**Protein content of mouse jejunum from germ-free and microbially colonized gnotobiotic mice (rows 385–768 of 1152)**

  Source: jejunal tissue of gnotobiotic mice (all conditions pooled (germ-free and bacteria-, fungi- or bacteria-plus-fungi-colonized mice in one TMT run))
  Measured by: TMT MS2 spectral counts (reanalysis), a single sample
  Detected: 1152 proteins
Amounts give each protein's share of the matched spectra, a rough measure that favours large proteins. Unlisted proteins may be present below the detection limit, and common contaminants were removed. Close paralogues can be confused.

| symbol | name | amount (%) |
| --- | --- | --- |
| Rpl5 | Large ribosomal subunit protein uL18 | 0.08 |
| Psma3 | Proteasome subunit alpha type-3 | 0.08 |
| Anp32a | Acidic leucine-rich nuclear phosphoprotein 32 family member A | 0.08 |
| QNG1 | Queuosine 5'-phosphate N-glycosylase/hydrolase | 0.08 |
| Pklr | Pyruvate kinase PKLR | 0.08 |
| Gsdmd | Gasdermin-D | 0.08 |
| Me2 | NAD-dependent malic enzyme, mitochondrial | 0.08 |
| Slc3a1 | Amino acid transporter heavy chain SLC3A1 | 0.08 |
| Rnh1 | Ribonuclease inhibitor | 0.08 |
| Pgm2 | Phosphopentomutase | 0.08 |
| Snd1 | Staphylococcal nuclease domain-containing protein 1 | 0.08 |
| Vdac2 | Non-selective voltage-gated ion channel VDAC2 | 0.08 |
| Fmo5 | Flavin-containing monooxygenase 5 | 0.08 |
| Gfpt1 | Glutamine--fructose-6-phosphate aminotransferase [isomerizing] 1 | 0.08 |
| Psma4 | Proteasome subunit alpha type-4 | 0.08 |
| Eif4g1 | Eukaryotic translation initiation factor 4 gamma 1 | 0.072 |
| Ugt2b34 | UDP-glucuronosyltransferase | 0.072 |
| Sgpl1 | Sphingosine-1-phosphate lyase 1 | 0.072 |
| Ddx39b | Spliceosome RNA helicase Ddx39b | 0.072 |
| Letm1 | Mitochondrial proton/calcium exchanger protein | 0.072 |
| Maob | Amine oxidase [flavin-containing] B | 0.072 |
| Sod2 | Superoxide dismutase [Mn], mitochondrial | 0.072 |
| Pacsin2 | Protein kinase C and casein kinase substrate in neurons protein 2 | 0.072 |
| Glod5 | Glyoxalase domain-containing protein 5 | 0.072 |
| Slc25a11 | Mitochondrial 2-oxoglutarate/malate carrier protein | 0.072 |
| Myl9 | Myosin regulatory light polypeptide 9 | 0.072 |
| Bdh1 | D-beta-hydroxybutyrate dehydrogenase, mitochondrial | 0.072 |
| Abcb1a | ATP-dependent translocase ABCB1 | 0.072 |
| Eif2s1 | Eukaryotic translation initiation factor 2 subunit 1 | 0.072 |
| Pycard | Apoptosis-associated speck-like protein containing a CARD | 0.072 |
| Eif2s2 | Eukaryotic translation initiation factor 2 subunit 2 | 0.072 |
| Arpc5 | Actin-related protein 2/3 complex subunit 5 | 0.072 |
| Dpp3 | Dipeptidyl peptidase 3 | 0.072 |
| Actr3 | Actin-related protein 3 | 0.072 |
| Galm | Galactose mutarotase | 0.072 |
| Slc25a24 | Mitochondrial adenyl nucleotide antiporter SLC25A24 | 0.072 |
| Sec23a | Protein transport protein Sec23A | 0.072 |
| Phb1 | Prohibitin 1 | 0.072 |
| Anxa11 | Annexin A11 | 0.072 |
| Cfl1 | Cofilin-1 | 0.072 |
| Sfn | 14-3-3 protein sigma | 0.072 |
| Tymp | Thymidine phosphorylase | 0.072 |
| Glo1 | Lactoylglutathione lyase | 0.072 |
| Hpx | Hemopexin | 0.072 |
| Akr7a2 | Aflatoxin B1 aldehyde reductase member 2 | 0.072 |
| Cmbl | Carboxymethylenebutenolidase homolog | 0.072 |
| Ddx1 | ATP-dependent RNA helicase DDX1 | 0.072 |
| Dhrs1 | Dehydrogenase/reductase SDR family member 1 | 0.072 |
| Pbld2 | Phenazine biosynthesis-like domain-containing protein 2 | 0.072 |
| Hnrnpm | Heterogeneous nuclear ribonucleoprotein M | 0.072 |
| Capn1 | Calpain-1 catalytic subunit | 0.072 |
| Set | Protein SET | 0.072 |
| Ddx5 | Probable ATP-dependent RNA helicase DDX5 | 0.072 |
| Mlec | Malectin | 0.072 |
| Gss | Glutathione synthetase | 0.072 |
| Dhx9 | ATP-dependent RNA helicase A | 0.072 |
| Casp7 | Caspase-7 | 0.072 |
| Adss2 | Adenylosuccinate synthetase isozyme 2 | 0.072 |
| Aars1 | Alanine--tRNA ligase, cytoplasmic | 0.072 |
| Npc1l1 | NPC1-like intracellular cholesterol transporter 1 | 0.072 |
| Col6a1 | Collagen alpha-1(VI) chain | 0.072 |
| Ppp2ca | Serine/threonine-protein phosphatase 2A catalytic subunit alpha isoform | 0.072 |
| Psma2 | Proteasome subunit alpha type-2 | 0.072 |
| Gstm2 | Glutathione S-transferase Mu 2 | 0.072 |
| Idh2 | Isocitrate dehydrogenase [NADP], mitochondrial | 0.072 |
| Ube2l3 | Ubiquitin-conjugating enzyme E2 L3 | 0.064 |
| Nme1 | Nucleoside diphosphate kinase A | 0.064 |
| Mtco2 | Cytochrome c oxidase subunit 2 | 0.064 |
| Rps8 | Small ribosomal subunit protein eS8 | 0.064 |
| Decr1 | 2,4-dienoyl-CoA reductase [(3E)-enoyl-CoA-producing], mitochondrial | 0.064 |
| H3c1 | Histone H3.1 | 0.064 |
| Clic5 | Chloride intracellular channel protein 5 | 0.064 |
| Sfxn1 | Sideroflexin-1 | 0.064 |
| Uqcrfs1 | Cytochrome b-c1 complex subunit Rieske, mitochondrial | 0.064 |
| Hnrnpc | Heterogeneous nuclear ribonucleoproteins C1/C2 | 0.064 |
| Cela1 | Chymotrypsin-like elastase family member 1 | 0.064 |
| Gstp1 | Glutathione S-transferase P 1 | 0.064 |
| Psmd3 | 26S proteasome non-ATPase regulatory subunit 3 | 0.064 |
| Atp5pf | ATP synthase peripheral stalk subunit F6, mitochondrial | 0.064 |
| Ndufv1 | NADH dehydrogenase [ubiquinone] flavoprotein 1, mitochondrial | 0.064 |
| Ndufs2 | NADH dehydrogenase [ubiquinone] iron-sulfur protein 2, mitochondrial | 0.064 |
| Txndc5 | Thioredoxin domain-containing protein 5 | 0.064 |
| Mical1 | [F-actin]-monooxygenase MICAL1 | 0.064 |
| Syncrip | Heterogeneous nuclear ribonucleoprotein Q | 0.064 |
| B4galnt2 | Beta-1,4 N-acetylgalactosaminyltransferase 2 | 0.064 |
| Hnrnpul2 | Heterogeneous nuclear ribonucleoprotein U-like protein 2 | 0.064 |
| Rps11 | Small ribosomal subunit protein uS17 | 0.064 |
| Rps7 | Small ribosomal subunit protein eS7 | 0.064 |
| Gsr | Glutathione reductase, mitochondrial | 0.064 |
| Ddost | Dolichyl-diphosphooligosaccharide--protein glycosyltransferase 48 kDa subunit | 0.064 |
| Rpl7 | Large ribosomal subunit protein uL30 | 0.064 |
| Sod1 | Superoxide dismutase [Cu-Zn] | 0.064 |
| Nudc | Nuclear migration protein nudC | 0.064 |
| Eef1d | Elongation factor 1-delta | 0.064 |
| Rpl12 | Large ribosomal subunit protein uL11 | 0.064 |
| Lpcat3 | Lysophospholipid acyltransferase 5 | 0.064 |
| Ggt1 | Glutathione hydrolase 1 proenzyme | 0.064 |
| Cand1 | Cullin-associated NEDD8-dissociated protein 1 | 0.064 |
| Atp5f1c | ATP synthase F(1) complex subunit gamma, mitochondrial | 0.064 |
| Ddb1 | DNA damage-binding protein 1 | 0.064 |
| Khsrp | Far upstream element-binding protein 2 | 0.064 |
| Snrpd2 | Small nuclear ribonucleoprotein Sm D2 | 0.064 |
| Ppp1ca | Serine/threonine-protein phosphatase PP1-alpha catalytic subunit | 0.064 |
| Ugt2a3 | UDP-glucuronosyltransferase 2A3 | 0.064 |
| Casp6 | Caspase-6 | 0.064 |
| Psmc5 | 26S proteasome regulatory subunit 8 | 0.064 |
| Npepps | Puromycin-sensitive aminopeptidase | 0.064 |
| Eprs1 | Bifunctional glutamate/proline--tRNA ligase | 0.064 |
| Sec14l2 | SEC14-like protein 2 | 0.064 |
| Asah2 | Neutral ceramidase | 0.064 |
| Bche | Cholinesterase | 0.064 |
| Ahcyl2 | Putative adenosylhomocysteinase 3 | 0.064 |
| Lmo7 | LIM domain only 7 | 0.064 |
| Phb2 | Prohibitin-2 | 0.064 |
| Cavin1 | Caveolae-associated protein 1 | 0.064 |
| Casp1 | Caspase-1 | 0.064 |
| Erp29 | Endoplasmic reticulum resident protein 29 | 0.064 |
| Cgn | Cingulin | 0.064 |
| Ugp2 | UTP--glucose-1-phosphate uridylyltransferase | 0.064 |
| Lcp1 | Plastin-2 | 0.064 |
| Shmt2 | Serine hydroxymethyltransferase, mitochondrial | 0.064 |
| Ak3 | GTP:AMP phosphotransferase AK3, mitochondrial | 0.064 |
| Arpc2 | Actin-related protein 2/3 complex subunit 2 | 0.064 |
| Tomm70 | Mitochondrial import receptor subunit TOM70 | 0.064 |
| Cct5 | T-complex protein 1 subunit epsilon | 0.064 |
| Lima1 | LIM domain and actin-binding protein 1 | 0.064 |
| Gstk1 | Glutathione S-transferase kappa 1 | 0.064 |
| Tars1 | Threonine--tRNA ligase 1, cytoplasmic | 0.064 |
| Bsg | Basigin | 0.056 |
| Muc13 | Mucin-13 | 0.056 |
| Ptma | Prothymosin alpha | 0.056 |
| Cda | Cytidine deaminase | 0.056 |
| Ran | GTP-binding nuclear protein Ran | 0.056 |
| Surf4 | Surfeit locus protein 4 | 0.056 |
| Acaa1a | 3-ketoacyl-CoA thiolase A, peroxisomal | 0.056 |
| Park7 | Parkinson disease protein 7 homolog | 0.056 |
| Sar1b | Small COPII coat GTPase SAR1B | 0.056 |
| Vapa | Vesicle-associated membrane protein-associated protein A | 0.056 |
| Ctsz | Cathepsin Z | 0.056 |
| Suclg1 | Succinate--CoA ligase [ADP/GDP-forming] subunit alpha, mitochondrial | 0.056 |
| Impa1 | Inositol monophosphatase 1 | 0.056 |
| Slc15a1 | Solute carrier family 15 member 1 | 0.056 |
| Dhrs4 | Dehydrogenase/reductase SDR family member 4 | 0.056 |
| Snx9 | Sorting nexin-9 | 0.056 |
| Hnrnpd | Heterogeneous nuclear ribonucleoprotein D0 | 0.056 |
| Stt3a | Dolichyl-diphosphooligosaccharide--protein glycosyltransferase subunit STT3A | 0.056 |
| Ywhab | 14-3-3 protein beta/alpha | 0.056 |
| Tpm1 | Tropomyosin alpha-1 chain | 0.056 |
| Aprt | Adenine phosphoribosyltransferase | 0.056 |
| Ctsb | Cathepsin B | 0.056 |
| Rps16 | Small ribosomal subunit protein uS9 | 0.056 |
| Gna11 | Guanine nucleotide-binding protein subunit alpha-11 | 0.056 |
| Rpl10a | Large ribosomal subunit protein uL1 | 0.056 |
| Cdhr5 | Cadherin-related family member 5 | 0.056 |
| Rap1a | Ras-related protein Rap-1A | 0.056 |
| Prkcsh | Glucosidase 2 subunit beta | 0.056 |
| Mthfd1 | C-1-tetrahydrofolate synthase, cytoplasmic | 0.056 |
| Rps12 | Small ribosomal subunit protein eS12 | 0.056 |
| Psmb4 | Proteasome subunit beta type-4 | 0.056 |
| Caprin1 | Caprin-1 | 0.056 |
| Ppp5c | Serine/threonine-protein phosphatase 5 | 0.056 |
| Aifm1 | Apoptosis-inducing factor 1, mitochondrial | 0.056 |
| Actr2 | Actin-related protein 2 | 0.056 |
| Pafah1b1 | Platelet-activating factor acetylhydrolase IB subunit beta | 0.056 |
| Arpc4 | Actin-related protein 2/3 complex subunit 4 | 0.056 |
| Usp5 | Ubiquitin carboxyl-terminal hydrolase 5 | 0.056 |
| Hdgf | Hepatoma-derived growth factor | 0.056 |
| Ssb | Lupus La protein homolog | 0.056 |
| Serpinh1 | Serpin H1 | 0.056 |
| Gnpda1 | Glucosamine-6-phosphate deaminase 1 | 0.056 |
| Ddc | Aromatic-L-amino-acid decarboxylase | 0.056 |
| Sec24c | SEC24 homolog C, COPII coat complex component | 0.056 |
| Krt7 | Keratin, type II cytoskeletal 7 | 0.056 |
| G6pdx | Glucose-6-phosphate 1-dehydrogenase X | 0.056 |
| Dnaja1 | DnaJ homolog subfamily A member 1 | 0.056 |
| Bcap31 | B-cell receptor-associated protein 31 | 0.056 |
| Nnt | NAD(P) transhydrogenase, mitochondrial | 0.056 |
| Abcf1 | ATP-binding cassette sub-family F member 1 | 0.056 |
| Chd4 | Chromodomain-helicase-DNA-binding protein 4 | 0.056 |
| Gale | UDP-glucose 4-epimerase | 0.056 |
| Eif3c | Eukaryotic translation initiation factor 3 subunit C | 0.056 |
| Psmd13 | 26S proteasome non-ATPase regulatory subunit 13 | 0.056 |
| Vars1 | Valine--tRNA ligase | 0.056 |
| Hnrnpf | Heterogeneous nuclear ribonucleoprotein F | 0.056 |
| Pitpna | Phosphatidylinositol transfer protein alpha isoform | 0.056 |
| Lman2 | Vesicular integral-membrane protein VIP36 | 0.056 |
| Mpp1 | 55 kDa erythrocyte membrane protein | 0.056 |
| Cotl1 | Coactosin-like protein | 0.056 |
| Uso1 | General vesicular transport factor p115 | 0.056 |
| Clic1 | Chloride intracellular channel protein 1 | 0.056 |
| Tfg | TFG protein | 0.056 |
| Ndufa8 | NADH dehydrogenase [ubiquinone] 1 alpha subcomplex subunit 8 | 0.056 |
| Macroh2a1 | Core histone macro-H2A.1 | 0.056 |
| Rhoa | Transforming protein RhoA | 0.056 |
| Sh3bgrl | Adapter Sh3bgrl | 0.056 |
| Synm | Synemin | 0.056 |
| Cyp4f14 | Leukotriene-B4 omega-hydroxylase 3 | 0.056 |
| Sf3b1 | Splicing factor 3B subunit 1 | 0.056 |
| Clint1 | Clathrin interactor 1 | 0.056 |
| Dctn2 | Dynactin subunit 2 | 0.056 |
| Dars1 | Aspartate--tRNA ligase, cytoplasmic | 0.056 |
| Eps8l3 | Epidermal growth factor receptor kinase substrate 8-like protein 3 | 0.056 |
| Acly | ATP-citrate synthase | 0.056 |
| Gspt1 | Eukaryotic peptide chain release factor GTP-binding subunit ERF3A | 0.056 |
| Etf1 | Eukaryotic peptide chain release factor subunit 1 | 0.056 |
| Rpl24 | Large ribosomal subunit protein eL24 | 0.056 |
| Akr1b1 | Aldo-keto reductase family 1 member B1 | 0.048 |
| Ddt | D-dopachrome decarboxylase | 0.048 |
| Eef1b | Elongation factor 1-beta | 0.048 |
| Hprt1 | Hypoxanthine-guanine phosphoribosyltransferase | 0.048 |
| Rab5c | Ras-related protein Rab-5C | 0.048 |
| Aadac | Arylacetamide deacetylase | 0.048 |
| Rab10 | Ras-related protein Rab-10 | 0.048 |
| Gm6793 | Heterogeneous nuclear ribonucleoprotein A3 | 0.048 |
| Gstm1 | Glutathione S-transferase Mu 1 | 0.048 |
| Slc25a4 | ADP/ATP translocase 1 | 0.048 |
| Alad | Delta-aminolevulinic acid dehydratase | 0.048 |
| H1-4 | Histone H1.4 | 0.048 |
| Rpl14 | Large ribosomal subunit protein eL14 | 0.048 |
| Slc25a20 | Mitochondrial carnitine/acylcarnitine carrier protein | 0.048 |
| Psma5 | Proteasome subunit alpha type-5 | 0.048 |
| Cela2a | Chymotrypsin-like elastase family member 2A | 0.048 |
| Cd36 | Platelet glycoprotein 4 | 0.048 |
| Prdx3 | Thioredoxin-dependent peroxide reductase, mitochondrial | 0.048 |
| Rpl13 | Large ribosomal subunit protein eL13 | 0.048 |
| Rpl13a | Large ribosomal subunit protein uL13 | 0.048 |
| Rps25 | Small ribosomal subunit protein eS25 | 0.048 |
| Cycs | Cytochrome c, somatic | 0.048 |
| S100g | Protein S100-G | 0.048 |
| Rplp2 | Large ribosomal subunit protein P2 | 0.048 |
| Cnn1 | Calponin-1 | 0.048 |
| Spr | Sepiapterin reductase | 0.048 |
| Manf | Mesencephalic astrocyte-derived neurotrophic factor | 0.048 |
| Acad11 | Acyl-CoA dehydrogenase family member 11 | 0.048 |
| Glrx | Glutaredoxin-1 | 0.048 |
| Hsd17b11 | Estradiol 17-beta-dehydrogenase 11 | 0.048 |
| Atp5pd | ATP synthase peripheral stalk subunit d, mitochondrial | 0.048 |
| Atp5po | ATP synthase peripheral stalk subunit OSCP, mitochondrial | 0.048 |
| Prxl2a | Peroxiredoxin-like 2A | 0.048 |
| Tardbp | TAR DNA-binding protein 43 | 0.048 |
| Fahd1 | Oxaloacetate tautomerase FAHD1, mitochondrial | 0.048 |
| Mogat2 | 2-acylglycerol O-acyltransferase 2 | 0.048 |
| Pnlip | Pancreatic triacylglycerol lipase | 0.048 |
| Sri | Sorcin | 0.048 |
| Ndufa4 | Cytochrome c oxidase subunit NDUFA4 | 0.048 |
| Mcu | Calcium uniporter protein, mitochondrial | 0.048 |
| Lrba | Lipopolysaccharide-responsive and beige-like anchor protein | 0.048 |
| Rpl8 | Large ribosomal subunit protein uL2 | 0.048 |
| Rpl32 | Large ribosomal subunit protein eL32 | 0.048 |
| Rpl23 | Large ribosomal subunit protein uL14 | 0.048 |
| Rpl9 | Large ribosomal subunit protein uL6 | 0.048 |
| Atp6v1a | V-type proton ATPase catalytic subunit A | 0.048 |
| Vps29 | Vacuolar protein sorting-associated protein 29 | 0.048 |
| Pa2g4 | Proliferation-associated protein 2G4 | 0.048 |
| Sacm1l | Phosphatidylinositol-3-phosphatase SAC1 | 0.048 |
| Banf1 | Barrier-to-autointegration factor | 0.048 |
| Sult2b1 | Sulfotransferase 2B1 | 0.048 |
| Shmt1 | Serine hydroxymethyltransferase, cytosolic | 0.048 |
| Rps10 | Small ribosomal subunit protein eS10 | 0.048 |
| Vdac3 | Non-selective voltage-gated ion channel VDAC3 | 0.048 |
| Ehd2 | EH domain-containing protein 2 | 0.048 |
| Prss3b | trypsin | 0.048 |
| Fabp4 | Fatty acid-binding protein, adipocyte | 0.048 |
| Ywhah | 14-3-3 protein eta | 0.048 |
| Prkar2a | cAMP-dependent protein kinase type II-alpha regulatory subunit | 0.048 |
| Rps6ka1 | Ribosomal protein S6 kinase alpha-1 | 0.048 |
| Ces1c | Carboxylesterase 1C | 0.048 |
| Pcyt1a | Choline-phosphate cytidylyltransferase A | 0.048 |
| Slc2a2 | Solute carrier family 2, facilitated glucose transporter member 2 | 0.048 |
| Stmn1 | Stathmin | 0.048 |
| Fbp1 | Fructose-1,6-bisphosphatase 1 | 0.048 |
| Npl | N-acetylneuraminate lyase | 0.048 |
| Eif3e | Eukaryotic translation initiation factor 3 subunit E | 0.048 |
| Hsd17b12 | Very-long-chain 3-oxoacyl-CoA reductase | 0.048 |
| Dctn1 | Dynactin subunit 1 | 0.048 |
| Camk2d | Calcium/calmodulin-dependent protein kinase type II subunit delta | 0.048 |
| Ap1b1 | AP-1 complex subunit beta-1 | 0.048 |
| Fasn | Fatty acid synthase | 0.048 |
| Acsl1 | Long-chain-fatty-acid--CoA ligase 1 | 0.048 |
| Trap1 | Heat shock protein 75 kDa, mitochondrial | 0.048 |
| Adh5 | Alcohol dehydrogenase class-3 | 0.048 |
| Sqor | Sulfide:quinone oxidoreductase, mitochondrial | 0.048 |
| Rad23b | UV excision repair protein RAD23 homolog B | 0.048 |
| Enpp7 | Ectonucleotide pyrophosphatase/phosphodiesterase family member 7 | 0.048 |
| Nars1 | Asparagine--tRNA ligase, cytoplasmic | 0.048 |
| Dnm1l | Dynamin-1-like protein | 0.048 |
| Nono | Non-POU domain-containing octamer-binding protein | 0.048 |
| Gdpd1 | Lysophospholipase D GDPD1 | 0.048 |
| Eif5 | Eukaryotic translation initiation factor 5 | 0.048 |
| Ech1 | Delta(3,5)-Delta(2,4)-dienoyl-CoA isomerase, mitochondrial | 0.048 |
| Rps13 | Small ribosomal subunit protein uS15 | 0.048 |
| Acad9 | Complex I assembly factor ACAD9, mitochondrial | 0.048 |
| Psme2 | Proteasome activator complex subunit 2 | 0.048 |
| Cyb5b | Cytochrome b5 type B | 0.048 |
| Pdhb | Pyruvate dehydrogenase E1 component subunit beta, mitochondrial | 0.048 |
| Uqcrb | Cytochrome b-c1 complex subunit 7 | 0.048 |
| Acsf2 | Medium-chain acyl-CoA ligase ACSF2, mitochondrial | 0.048 |
| Hnrnpl | Heterogeneous nuclear ribonucleoprotein L | 0.048 |
| Afg3l2 | Mitochondrial inner membrane m-AAA protease component AFG3L2 | 0.048 |
| Eif3h | Eukaryotic translation initiation factor 3 subunit H | 0.048 |
| Naprt | Nicotinate phosphoribosyltransferase | 0.048 |
| Ipo5 | Importin-5 | 0.048 |
| Cel | Bile salt-activated lipase | 0.048 |
| Samhd1 | Deoxynucleoside triphosphate triphosphohydrolase SAMHD1 | 0.048 |
| Psmb6 | Proteasome subunit beta type-6 | 0.048 |
| Sf3b2 | Splicing factor 3B subunit 2 | 0.048 |
| Dhrs11 | Dehydrogenase/reductase SDR family member 11 | 0.048 |
| Glod4 | Glyoxalase domain-containing protein 4 | 0.04 |
| Ndufs8 | NADH dehydrogenase [ubiquinone] iron-sulfur protein 8, mitochondrial | 0.04 |
| Naxe | NAD(P)H-hydrate epimerase | 0.04 |
| Tspan8 | Tetraspanin-8 | 0.04 |
| Ifi27l2b | Interferon alpha-inducible protein 27-like protein 2B | 0.04 |
| Smarca5 | SWI/SNF-related matrix-associated actin-dependent regulator of chromatin subfamily A member 5 | 0.04 |
| St13 | Hsc70-interacting protein | 0.04 |
| Nasp | Nuclear autoantigenic sperm protein | 0.04 |
| Prpf8 | Pre-mRNA-processing-splicing factor 8 | 0.04 |
| Ndufb10 | NADH dehydrogenase [ubiquinone] 1 beta subcomplex subunit 10 | 0.04 |
| Bzw1 | eIF5-mimic protein 2 | 0.04 |
| RTRAF | RNA transcription, translation and transport factor protein | 0.04 |
| Chchd3 | MICOS complex subunit Mic19 | 0.04 |
| Eif4h | Eukaryotic translation initiation factor 4H | 0.04 |
| Ptges3 | Prostaglandin E synthase 3 | 0.04 |
| Ivd | Isovaleryl-CoA dehydrogenase, mitochondrial | 0.04 |
| Smc1a | Structural maintenance of chromosomes protein 1A | 0.04 |
| Ndufa9 | NADH dehydrogenase [ubiquinone] 1 alpha subcomplex subunit 9, mitochondrial | 0.04 |
| Cyp4v2 | Cytochrome P450 4V2 | 0.04 |
| Lman1 | Protein ERGIC-53 | 0.04 |
| Sec13 | Protein SEC13 homolog | 0.04 |
| Ndufv2 | NADH dehydrogenase [ubiquinone] flavoprotein 2, mitochondrial | 0.04 |
| Gp2 | Pancreatic secretory granule membrane major glycoprotein GP2 | 0.04 |
| Psmd7 | 26S proteasome non-ATPase regulatory subunit 7 | 0.04 |
| Hnrnpa1 | Heterogeneous nuclear ribonucleoprotein A1 | 0.04 |
| Cast | Calpastatin | 0.04 |
| H1-3 | Histone H1.3 | 0.04 |
| Npc2 | NPC intracellular cholesterol transporter 2 | 0.04 |
| Ndufs3 | NADH dehydrogenase [ubiquinone] iron-sulfur protein 3, mitochondrial | 0.04 |
| Rpl15 | Large ribosomal subunit protein eL15 | 0.04 |
| Cela3b | Chymotrypsin-like elastase family member 3B | 0.04 |
| Prpf19 | Pre-mRNA-processing factor 19 | 0.04 |
| St3gal4 | CMP-N-acetylneuraminate-beta-galactosamide-alpha-2,3-sialyltransferase 4 | 0.04 |
| Eif3b | Eukaryotic translation initiation factor 3 subunit B | 0.04 |
| Btf3 | Transcription factor BTF3 | 0.04 |
| Ewsr1 | RNA-binding protein EWS | 0.04 |
| Aldh16a1 | Aldehyde dehydrogenase family 16 member A1 | 0.04 |
| Rps17 | Small ribosomal subunit protein eS17 | 0.04 |
| Tpt1 | Translationally-controlled tumor protein | 0.04 |
| Hmgcs2 | Hydroxymethylglutaryl-CoA synthase, mitochondrial | 0.04 |
| Capzb | F-actin-capping protein subunit beta | 0.04 |
| Rab6a | Ras-related protein Rab-6A | 0.04 |
| Slc25a1 | Tricarboxylate transport protein, mitochondrial | 0.04 |
| H1-1 | Histone H1.1 | 0.04 |
| H1-0 | Histone H1.0 | 0.04 |
| Arf6 | ADP-ribosylation factor 6 | 0.04 |
| Tpd52 | Tumor protein D52 | 0.04 |
| Txndc17 | Thioredoxin domain-containing protein 17 | 0.04 |
| Rpl11 | Large ribosomal subunit protein uL5 | 0.04 |
| Gna13 | Guanine nucleotide-binding protein subunit alpha-13 | 0.04 |
| Cox4i1 | Cytochrome c oxidase subunit 4 isoform 1, mitochondrial | 0.04 |
| Pdlim1 | PDZ and LIM domain protein 1 | 0.04 |
| Eif6 | Eukaryotic translation initiation factor 6 | 0.04 |
| Api5 | Apoptosis inhibitor 5 | 0.04 |
| Rac1 | Ras-related C3 botulinum toxin substrate 1 | 0.04 |
| Psmc1 | 26S proteasome regulatory subunit 4 | 0.04 |
| Zg16 | Zymogen granule membrane protein 16 | 0.04 |
| Pgrmc1 | Membrane-associated progesterone receptor component 1 | 0.04 |
| Thop1 | Thimet oligopeptidase | 0.04 |
| Dhx15 | ATP-dependent RNA helicase DHX15 | 0.04 |
| Tpm4 | Tropomyosin alpha-4 chain | 0.04 |
| Ywhag | 14-3-3 protein gamma | 0.04 |
| H2-K1 | H-2 class I histocompatibility antigen, K-B alpha chain | 0.04 |
| Hmgb3 | High mobility group protein B3 | 0.04 |
| Cyc1 | Cytochrome c1, heme protein, mitochondrial | 0.04 |
| Clta | Clathrin light chain A | 0.04 |
| Faah | Fatty-acid amide hydrolase 1 | 0.04 |
| Septin7 | Septin-7 | 0.04 |
| Gc | Vitamin D-binding protein | 0.04 |
| Acot1 | Acyl-coenzyme A thioesterase 1 | 0.04 |
| Psmb5 | Proteasome subunit beta type-5 | 0.04 |
| Gpx4 | Phospholipid hydroperoxide glutathione peroxidase GPX4 | 0.04 |
| Prkaca | cAMP-dependent protein kinase catalytic subunit alpha | 0.04 |
| Fn1 | Fibronectin | 0.04 |
| Pdcd6 | Programmed cell death protein 6 | 0.04 |
| Lgals1 | Galectin-1 | 0.04 |
| Pgm5 | Phosphoglucomutase-like protein 5 | 0.04 |